## Phosphoadenosine 5'-phosphosulfate reductase (cysH), Escherichia coli

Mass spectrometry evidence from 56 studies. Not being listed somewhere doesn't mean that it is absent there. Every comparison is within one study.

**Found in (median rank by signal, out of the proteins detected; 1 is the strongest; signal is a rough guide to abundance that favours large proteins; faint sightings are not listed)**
cultured cells | #720 of 1700 (49 studies, middle half 520 to 930)
adhered cells | #640 of 1000 (1 study)
biofilm | #960 of 2100 (2 studies, 800 to 1100)
cultured cells (Escherichia coli with Escherichia phage hildybeyeler) | #1100 of 2400 (1 study)
cultured cells (Escherichia coli with Piromyces finnis) | #860 of 1600 (1 study)

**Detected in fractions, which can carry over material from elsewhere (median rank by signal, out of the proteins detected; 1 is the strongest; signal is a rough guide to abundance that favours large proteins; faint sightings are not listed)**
cultured cells, insoluble fraction | #520 of 2100 (1 study)
cultured cells, soluble fraction | #540 of 2100 (1 study)

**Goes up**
editing-deficient IleRS vs wild-type IleRS, both with clpB deletion and valine added — Escherichia coli K-12 cells — 2.6× (n=4)
editing-deficient IleRS vs wild-type IleRS, both with clpB deletion and norvaline added — Escherichia coli K-12 cells — 2.7× (n=4)
valine added vs no addition, editing-deficient IleRS with clpB deletion — Escherichia coli K-12 cells — 2.3× (n=4)
norvaline added vs no addition, editing-deficient IleRS with clpB deletion — Escherichia coli K-12 cells — 2.6× (n=4); this study has 2 more such comparisons
periplasmic hGH production (DsbA signal peptide) vs empty vector — Escherichia coli W3110 Δrha cells carrying a rhamnose-inducible expression vector, grown in LB — 2.1× (n=3)
periplasmic hGH production (Hbp signal peptide) vs empty vector — Escherichia coli W3110 Δrha cells carrying a rhamnose-inducible expression vector, grown in LB — 2.6× (n=3)
periplasmic hGH production (OmpA signal peptide) vs empty vector — Escherichia coli W3110 Δrha cells carrying a rhamnose-inducible expression vector, grown in LB — 2.7× (n=3)
periplasmic hGH production (PhoA signal peptide) vs empty vector — Escherichia coli W3110 Δrha cells carrying a rhamnose-inducible expression vector, grown in LB — 1.8× (n=3)
relA spoT double mutant vs wild type — Escherichia coli MG1655 cultures grown to mid-log phase — 11× (n=3)
early stationary phase vs exponential phase — Escherichia coli K-12 DH5α cells grown in M9LB medium — 1.5× (n=3)
early stationary phase vs exponential phase — OOPS interphase (protein-RNA adducts) from UV-cross-linked Escherichia coli K-12 DH5α cells grown in M9LB medium — 1.8× (n=3)
nitroxoline-resistant mutant M10 vs wild type — Escherichia coli ATCC 25922 grown to early stationary phase in Mueller-Hinton broth — 2.5× (n=4)
5x rnpA49 amplification vs rnpA49 parent, both at 30 C — Escherichia coli K-12 MG1655 cultures — 2.2× (n=2)
5x rnpA49 amplification vs rnpA49 parent, both at 40 C — Escherichia coli K-12 MG1655 cultures — 1.8× (n=2)
evolved K4Me2 vs K4e parental strain, during mevalonate production — engineered formatotrophic Escherichia coli K4 strains carrying the mevalonate pathway plasmid — 3× (n=4)
stationary phase (22 h) vs exponential phase (3 h) — Escherichia coli BLR(DE3) cells grown in Luria Bertani broth — 4.7× (n=5)
EPEC-1 infection (2 h) vs uninfected — human SNU-C5 colorectal cancer cells — 8.8× (n=2)
EPEC-2 infection (2 h) vs uninfected — human SNU-C5 colorectal cancer cells — 6× (n=2)
EPEC-1 TirAA infection (2 h) vs uninfected — human SNU-C5 colorectal cancer cells — 7.9× (n=2)

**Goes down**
90 min outgrowth vs stationary phase (0 min) — Escherichia coli K-12 cells growing in LB — 2.3× (n=2)
exponential phase vs lag phase — Escherichia coli K-12 DH5α cells grown in M9LB medium — 1.9× (n=3)
exponential phase vs lag phase — OOPS interphase (protein-RNA adducts) from UV-cross-linked Escherichia coli K-12 DH5α cells grown in M9LB medium — 1.3× (n=3)
sdsR deletion vs wild type — Escherichia coli K-12 MG1655 cells grown in Gutnick minimal medium and nitrogen-starved for 24 h — 2× (n=3)
K4M* strain vs K4e parental strain — engineered formatotrophic Escherichia coli K4 strains — 3.8× (n=3)
evolved K4Me1 vs K4e parental strain — engineered formatotrophic Escherichia coli K4 strains — 5× (n=3)
evolved K4Me2 vs K4e parental strain — engineered formatotrophic Escherichia coli K4 strains — 2.5× (n=3)
glucose plus casamino acids vs glucose only, wild type — Escherichia coli BW25113 cells grown in M9 minimal medium — 2× (n=3)
glucose plus casamino acids vs glucose only, argR deletion — Escherichia coli BW25113 cells grown in M9 minimal medium — 4.6× (n=3)
tolC ybjP double deletion vs wild type, stationary phase — Escherichia coli BW25113 cells grown in Mueller Hinton broth, stationary phase — 1.6× (n=3)